**Bos taurus MAPK8IP3 Mitogen-activated protein kinase 8 interacting protein 3 isoform 1 [E1BN82]**

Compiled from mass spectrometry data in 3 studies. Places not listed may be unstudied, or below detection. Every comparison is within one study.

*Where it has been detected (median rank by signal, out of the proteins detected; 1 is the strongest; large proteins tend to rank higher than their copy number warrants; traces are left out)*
  arcuate nucleus  no. 1100 of 4300 (1 study)
  anterior pituitary  no. 2300 of 3800 (1 study)
  testis  no. 3000 of 4400 (1 study)